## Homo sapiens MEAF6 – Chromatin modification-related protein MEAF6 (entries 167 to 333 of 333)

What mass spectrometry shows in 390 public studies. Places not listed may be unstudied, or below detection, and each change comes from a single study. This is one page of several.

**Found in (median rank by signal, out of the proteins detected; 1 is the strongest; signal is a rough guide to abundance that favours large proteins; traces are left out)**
  jejunal enteroids [no. 4000 of 6700 (1 study)]
  peripheral blood AML blasts [no. 3700 of 5500 (1 study)]
  cultured breast cell line [no. 4100 of 6900 (1 study)]
  A549-ACE2 cells [no. 3900 of 6300 (1 study)]
  naive T cells [no. 3600 of 5400 (1 study)]
  Panc 10.05 cells [no. 3700 of 5500 (1 study)]
  peripheral blood leukemia cells [no. 3800 of 5600 (3 studies, 3600 to 3800)]
  HCT116 cells [no. 4100 of 6700 (15 studies, middle half 3300 to 4400)]
  TEX cells [no. 4100 of 6800 (1 study)]
  LS1034 cells [no. 4500 of 7900 (1 study)]
  LP-1 cells [no. 4500 of 8100 (1 study)]
  A549-ACE2 cells (Homo sapiens with Severe acute respiratory syndrome coronavirus 2) [no. 4000 of 6300 (1 study)]
  RKO cells [no. 4000 of 6100 (4 studies, 2800 to 4900)]
  tumor [no. 4000 of 6200 (1 study)]
  astrocytes (Homo sapiens with Human immunodeficiency virus 1 with Severe acute respiratory syndrome coronavirus 2) [no. 3800 of 5600 (1 study)]
  lung endothelial cells [no. 4700 of 8500 (1 study)]
  liver endothelial cells [no. 4700 of 8400 (1 study)]
  Huh7 cells (Homo sapiens with SARS coronavirus) [no. 4100 of 6500 (1 study)]
  JeKo-1 cells [no. 3800 of 5500 (1 study)]
  Flp-In 293 cells [no. 4500 of 7700 (1 study)]
  NB4 cells [no. 4000 of 6000 (1 study)]
  OCI-Ly1 cells [no. 4600 of 7900 (1 study)]
  testis [no. 3900 of 5700 (1 study)]
  SNU-C5 cells [no. 4600 of 8000 (1 study)]
  lung [no. 5100 of 9800 (2 studies, 3700 to 6500)]
  cardiac endothelial cells [no. 4800 of 8400 (1 study)]
  RS4;11 cells [no. 4000 of 5800 (1 study)]
  PANC-1 cells [no. 4600 of 7800 (3 studies, 3300 to 5000)]
  HCCLM3 cells [no. 4000 of 5800 (1 study)]
  OCI-AML5 cells [no. 4000 of 5900 (1 study)]
  K029A cells [no. 4200 of 6300 (1 study)]
  SEM cells [no. 4800 of 8100 (1 study)]
  NALM-6 cells [no. 4800 of 8100 (1 study)]
  pericytes (Homo sapiens with Severe acute respiratory syndrome coronavirus 2) [no. 4300 of 6500 (1 study)]
  jejunal mucosa [no. 4300 of 6400 (1 study)]
  iPSC-derived microglia [no. 4300 of 6500 (1 study)]
  SNU-C5 cells (Homo sapiens with Escherichia coli) [no. 5100 of 9100 (1 study)]
  aortic endothelial cells [no. 5000 of 8600 (1 study)]
  iPSC-derived astrocytes (Homo sapiens with JC polyomavirus) [no. 4700 of 7600 (1 study)]
  pericytes (Homo sapiens with Human immunodeficiency virus 1 with Severe acute respiratory syndrome coronavirus 2) [no. 4400 of 6500 (1 study)]
  PSN1 cells [no. 5100 of 8900 (1 study)]
  endothelial colony forming cells [no. 5000 of 8300 (1 study)]
  CD34+ hematopoietic stem/progenitor cells [no. 4600 of 7000 (1 study)]
  pancreatic neuroendocrine neoplasm [no. 4600 of 7000 (1 study)]
  Hep3B2.1-7 cells [no. 4500 of 6600 (1 study)]
  SK-MEL-28 cells [no. 5700 of 11000 (1 study)]
  Huh7 cells (Homo sapiens with MERS coronavirus) [no. 4600 of 6900 (1 study)]
  HFFF-TERT fibroblasts (Homo sapiens with Vaccinia virus) [no. 4800 of 7200 (1 study)]
  iPSC-derived neural cells [no. 5100 of 8300 (1 study)]
  blood outgrowth endothelial cells [no. 5100 of 8300 (1 study)]
  HFFF-TERT fibroblasts [no. 4700 of 7000 (1 study)]
  WM239A cells [no. 4800 of 7200 (1 study)]
  glioblastoma cells [no. 4800 of 7200 (1 study)]
  kidney tubulointerstitium [no. 4700 of 6800 (1 study)]
  ARPE-19 cells [no. 5200 of 8300 (1 study)]
  BT-20 cells [no. 5200 of 8100 (1 study)]
  hTERT RPE-1 cells [no. 5100 of 7800 (2 studies, 4700 to 5500)]
  bone marrow mesenchymal stem cells [no. 4900 of 7100 (1 study)]
  HMy2.C1R cells [no. 5100 of 7700 (1 study)]
  NCI-H1568 cells [no. 4900 of 7200 (1 study)]
  MEL202 R625G-DEG cells [no. 5200 of 7900 (1 study)]
  LS180 cells [no. 6200 of 11000 (1 study)]
  HEK293 Flp-In cells [no. 5500 of 8400 (1 study)]
  iPSC-derived neuronal cells [no. 5300 of 7600 (1 study)]
  A549 cells (Homo sapiens with Influenza A virus) [no. 5600 of 8600 (1 study)]
  foreskin fibroblasts [no. 5800 of 9000 (1 study)]

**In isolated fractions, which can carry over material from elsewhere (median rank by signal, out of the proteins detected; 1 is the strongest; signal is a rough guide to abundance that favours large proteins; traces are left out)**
  U2OS cells, chromatin [no. 560 of 3600 (2 studies, 380 to 730)]
  HEK293 cells, chromatin [no. 1100 of 4500 (1 study)]
  foreskin fibroblasts, nucleus [no. 1200 of 4500 (1 study)]
  HEK293F cells, nucleus [no. 1500 of 5100 (1 study)]

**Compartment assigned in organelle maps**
  nucleus, including speckles [HCC827 cells, MCF7 cells, NCI-H322 cells, U251 cells]
  nucleus [NCI-H1568 cells, NCI-H1975 cells, NCI-H2009 cells, HEK293 cells]

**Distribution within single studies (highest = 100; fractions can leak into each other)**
  RPMI-7951 cells 100, SH-4 cells 87, SK-MEL-1 cells 80, SK-MEL-3 cells 62, down to G-361 cells 48
  induced pluripotent stem cells 100, iPSC-derived endothelial cells 9
  skull 100, vertebra 77, pelvis 49
  PH5CH hepatocytes 100, HuH-1 cells 70, HuH-6 cells 66, Hep3B cells 63, down to PLC/PRF/5 cells 38
  PANC-1 cells 100, Panc 10.05 cells 67, MIA PaCa-2 cells 29, AsPC-1 cells 24, down to SW1990 cells 8
  PH5CH-LTm cells 100, PH5CM-LTb1 cells 94, PH5CH cells 92, HuH-1 cells 65, down to PLC/PRF/5 cells 35
  fractions of neural stem cells: nucleus 100, whole 17, cytosol 8

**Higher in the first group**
  DZNep vs vehicle, mock-infected — human A549-ACE2 cells — quantified only in mock DZNep (n=4)
  DZNep vs vehicle, SARS-CoV infected — human A549-ACE2 cells — quantified only in SARS-CoV DZNep (n=4)
  HIV-1 and SARS-CoV-2 co-infection vs mock — primary human brain astrocytes cultured from healthy cortical tissue — 1.3× (n=3)
  triple-negative breast tumor vs matched adjacent non-tumor tissue — surgically resected breast tissue from patients with triple-negative breast cancer — 1.9× (n=9)
  chronic heat stress 39 °C for 1 day vs 37 °C, wild type — human HEK293T cells — 1.9× (n=3)
  cPDS vs untreated — human HEK293T cells — 1.9× (n=5)
  MERS-CoV infection (24 h) vs mock — human Huh7 hepatoma cells — 1.6× (n=3)
  iPSC 201B7 vs parental dermal fibroblasts — human induced pluripotent stem cells 201B7 vs human dermal fibroblasts HDF1388 in culture — 2.4× (n=3)
  large cell neuroendocrine carcinoma vs adenocarcinoma — early-stage non-small cell lung cancer tumours — 1.5× (n=10)
  temozolomide for 6 days vs untreated — human U251 glioblastoma cells under continuous temozolomide treatment — 1.9× (n=5)
  temozolomide for 10 days vs untreated — human U251 glioblastoma cells under continuous temozolomide treatment — 1.5× (n=5)
  H2O2 (60 min) vs untreated — chromatin fraction of human U2OS cells — 1.7× (n=4)

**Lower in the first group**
  EBV infection (4 days) vs uninfected — primary B cells isolated from human peripheral blood and cultured — 1.5× (n=3)
  EBV infection (7 days) vs uninfected — primary B cells isolated from human peripheral blood and cultured — 1.6× (n=3)
  EBV infection (14 days) vs uninfected — primary B cells isolated from human peripheral blood and cultured — 2.2× (n=3)
  EBV infection (28 days) vs uninfected — primary B cells isolated from human peripheral blood and cultured — 2.5× (n=3)
  day 70 vs day 0 of differentiation — human cerebral organoids derived from stem cells — 1.5× (n=4)
  day 120 vs day 0 of differentiation — human cerebral organoids derived from stem cells — 2× (n=4)
  WEHI-092 (10 µM, 6 h) vs DMSO — human DLD-1 colorectal cancer cells — 1.6× (n=5)
  WEHI-092 (6 h) vs DMSO — human DLD-1 colorectal adenocarcinoma cells — 1.6× (n=5)
  auranofin vs untreated control — human HCT116 colorectal carcinoma cells — quantified only in control (n=3)
  MARCHF6 knockout vs non-targeting control — human HEK293T cells — 1.4× (n=3)
  14 days on 3D PDMS scaffolds vs day 0 — CD34-positive hematopoietic stem cells from mobilized peripheral blood of healthy donors, expanded in vitro — 2× (n=4)
  replicative senescent vs proliferative, both ATP-supplemented — NP-40-insoluble fraction of human IMR90 lung fibroblasts — 1.8× (n=4)
  serum starvation (0.01% FBS, 1 day) vs complete medium — proliferative early-passage human IMR90 lung fibroblasts — 1.6× (n=3)
  Ngn2-induced neurons (18 days) vs hiPSCs — human hiPSC-derived Ngn2-induced neurons vs human hiPSCs — 3× (n=2)
  day 7 of neuronal induction vs undifferentiated iPSCs — human iPSC-derived cells carrying doxycycline-inducible NGN2, cultured feeder-free — 1.7× (n=3)
  day 14 of neuronal induction vs undifferentiated iPSCs — human iPSC-derived cells carrying doxycycline-inducible NGN2, cultured feeder-free — 2× (n=3)
  iPSC-derived endothelial cells (day 21) vs undifferentiated iPSCs — human iPSC-derived endothelial cells vs human induced pluripotent stem cells — 11× (n=3)
  day 14 of neuronal differentiation vs undifferentiated iPSCs — human KOLF2.1J iPSCs differentiated into neurons in culture — 1.5× (n=5)
  day 21 of neuronal differentiation vs undifferentiated iPSCs — human KOLF2.1J iPSCs differentiated into neurons in culture — 2.1× (n=5)
  day 28 of neuronal differentiation vs undifferentiated iPSCs — human KOLF2.1J iPSCs differentiated into neurons in culture — 1.7× (n=5)
  day 4 of differentiation vs day 0 iPSCs — human Ff-I01 iPSCs differentiated into hepatocyte-like cells in 2D culture — 1.5× (n=2)
  day 13 of differentiation vs day 0 iPSCs — human Ff-I01 iPSCs differentiated into hepatocyte-like cells in 2D culture — 1.4× (n=3)
  ATP6V1E1 knockdown vs non-targeting control — lysosomes isolated by Lyso-IP from human K562 CRISPRi cells (total lysosomal extract) — 2.3× (n=3)
  differentiation day 4 (96 h) vs proliferating myoblasts (day -1) — immortalized human KM155C25 skeletal muscle satellite cells — 1.4× (n=3)
  palbociclib (7 days) vs DMSO, in serum-containing medium — human MDA-MB-231 breast cancer cells — 1.8× (n=2)
  palbociclib (7 days) vs DMSO, serum-free medium for the last 24 h — human MDA-MB-231 breast cancer cells — 1.7× (n=3)
  day 59 duct-like organoids vs day 13 pancreatic progenitors — pancreatic cells differentiated in vitro from human embryonic stem cell line HUES8 — 1.4× (n=3)
  compound T (48 h) vs DMSO — human PC3 cells — 1.6× (n=3)
  day 3 vs day 0 of neuronal induction, 2D culture — human ReNcell neural stem cells differentiated into neurons — 1.4× (n=2)
  day 8 vs day 0 of neuronal induction, 2D culture — human ReNcell neural stem cells differentiated into neurons — 1.7× (n=2)
  day 18 vs day 0 of neuronal induction, 2D culture — human ReNcell neural stem cells differentiated into neurons — 1.7× (n=2)
  day 8 vs day 0 of neuronal induction, 3D culture — human ReNcell neural stem cells differentiated into neurons — 1.5× (n=2)
  day 18 vs day 0 of neuronal induction, 3D culture — human ReNcell neural stem cells differentiated into neurons — 2.3× (n=2)
  palbociclib 6 days vs 2 days — human RPE1 cells arrested in G1 with palbociclib — 1.3× (n=3)
  10 µM TBBPA vs DMSO (8 days) — in vitro differentiated human SGBS adipocytes — 2.3× (n=4)
  10 µM TCBPS vs DMSO (8 days) — in vitro differentiated human SGBS adipocytes — 2.5× (n=4)
  differentiation for 10 days vs undifferentiated, wild type — human SH-SY5Y neuroblastoma cells — 1.6× (n=3)
  PMA-differentiated M0 macrophages vs undifferentiated THP-1 monocytes — PMA-differentiated human THP-1 macrophages vs human THP-1 cells — 1.6× (n=3)
  2% DMSO vs N2B27 medium without DMSO — human naive pluripotent stem cells differentiated in 2D culture toward trophectoderm — 1.5×

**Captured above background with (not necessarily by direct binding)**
  GFP-ELOF1 pull-down vs GFP alone, after UV — GFP pull-downs from chromatin-enriched fractions of human cells — quantified only in ELOF1 UV (n=4)
  mutant GFP-ELOF1 pull-down vs GFP alone, untreated — GFP pull-downs from chromatin-enriched fractions of human cells — quantified only in ELOF1 mutant (n=4)
  mutant GFP-ELOF1 pull-down vs GFP alone, after UV — GFP pull-downs from chromatin-enriched fractions of human cells — quantified only in ELOF1 mutant UV (n=4)
  BirA*-GR pull-down vs BirA* alone, both with dexamethasone — BioID streptavidin pull-downs of BirA*-GR from human Flp-In T-REx 293 cells vs streptavidin pull-downs of BirA* control from human Flp-In T-REx 293 cells — quantified only in GR Dex (n=2)
  ADAR1 p110 wild-type bait vs GFP control bait, no interferon — tagged-bait pull-downs from human Flp-In T-REx 293 cells — quantified only in p110 WT untreated (n=3)
  ADAR1 p150 wild-type bait vs GFP control bait, no interferon — tagged-bait pull-downs from human Flp-In T-REx 293 cells — quantified only in p150 WT untreated (n=2)
  ADAR1 p150 EAA mutant bait vs GFP control bait, no interferon — tagged-bait pull-downs from human Flp-In T-REx 293 cells — quantified only in p150 EAA untreated (n=3)
  ADAR1 p110 wild-type bait vs GFP control bait, interferon treated — tagged-bait pull-downs from human Flp-In T-REx 293 cells — quantified only in p110 WT IFN (n=3)
  anti-FLAG (FLAG-TCF7L1) pull-down vs IgG control — chromatin immunoprecipitates from doxycycline-induced human H9-TCF7L1 embryonic stem cells — quantified only in FLAG-TCF7L1 (n=3)
  P44L HA-N-MYC pull-down vs control pull-down — anti-HA pull-downs from human HEK293 cells — quantified only in P44L N-MYC (n=2)
  N-terminal BirA-PAX3-FOXO1 proximity labelling vs BirA alone — streptavidin pull-downs of biotinylated proteins from human HEK293T cells — 2.6× (n=4)
  C-terminal BirA-PAX3-FOXO1 proximity labelling vs BirA alone — streptavidin pull-downs of biotinylated proteins from human HEK293T cells — 2.8× (n=4)
  GFP-PP1-NIPP1 pull-down vs GFP alone — anti-GFP pull-downs from human HEK293T cells — quantified only in GFP-PP1-NIPP1 (n=3)
  VPS72 antibody IP vs GFP antibody IP — native mononucleosome chromatin immunoprecipitates from human HEK293T cells — quantified only in VPS72 IP (n=2)
  AS25 monobody pull-down vs HA4 Y87A control monobody pull-down — streptavidin pull-downs with biotinylated monobodies from human K562 cell lysate — quantified only in AS25 (n=3)
  D-DAM21 pull-down vs L-DAM21 pull-down — streptavidin pull-downs with biotinylated monobodies from human K562 cell lysate — quantified only in D-DAM21 (n=3)
  Flag-Tet2CD pull-down vs empty vector pull-down — anti-FLAG pull-downs from human SW480 colon cancer cells — quantified only in SW480 Tet2CD (n=3, technical repeats)

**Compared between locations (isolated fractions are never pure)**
  nucleus vs cytosol, resting cells — Homo sapiens CD4+ T cells — 4.6× higher (n=3)
  isolated cerebral vessels vs bulk cortical tissue — cortical brain tissue of healthy adult humans — 9.1× higher (n=4)
  nucleus vs cytoplasm in mock-infected cells — Homo sapiens cultured cells — 47× higher (n=4)
  nuclear vs cytoplasmic fraction, mock-infected — Homo sapiens foreskin fibroblasts — 3.6× higher (n=3)
  immortalized HCMEC/D3 cells vs primary HBMVEC — Homo sapiens — 3.4× higher (n=3)
  nuclear fraction vs cytoplasmic fraction — Homo sapiens HEK293F cells — quantified only in nucleus input (n=4)
  HepG2 cells vs PH5CH hepatocytes — Homo sapiens — 1.6× lower (n=3)
  HLE cells vs PH5CH hepatocytes — Homo sapiens — 1.7× lower (n=3)
  neurites vs somata, wild-type ZNF804A — Homo sapiens iPSC-derived cortical neurons — 2.8× lower (n=5)
  nucleus vs whole cell input — human neural stem cells — 5.2× higher (n=4)
  nucleus vs cytosol — human neural stem cells — 12× higher (n=4)
  hSYN1::dTomato+ neurons vs SOX2::EGFP+ progenitors at day 40 — Homo sapiens — 1.4× higher (n=3)
  skull vs pelvis — Homo sapiens — 2× higher (n=15)

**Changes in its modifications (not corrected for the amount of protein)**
  K69 acetylation (Q9HAF1): MS-275 (3 µM, 6 h) vs untreated — human HAP1 cells — 1.4× lower (n=3)
  K69 acetylation (Q9HAF1): MS-275 (3 µM, 24 h) vs untreated — human HAP1 cells — 1.6× lower (n=3)
  K74 acetylation (Q9HAF1): MS-275 (3 µM, 6 h) vs untreated — human HAP1 cells — 1.3× higher (n=3)
  K74 acetylation (Q9HAF1): MS-275 (3 µM, 24 h) vs untreated — human HAP1 cells — 1.5× higher (n=3)
  K74 acetylation (Q9HAF1): HDAC2 knockout with catalytically inactive HDAC2 vs wild type — human HAP1 cells — 1.9× higher (n=3)
  S118 phosphorylation (Q9HAF1): LB-100 (4 µM, 12 h) vs untreated — human SW-480 colorectal adenocarcinoma cells — 1.8× lower (n=4)
  S122 phosphorylation (Q9HAF1): LB-100 (4 µM, 12 h) vs untreated — human SW-480 colorectal adenocarcinoma cells — 1.8× lower (n=4)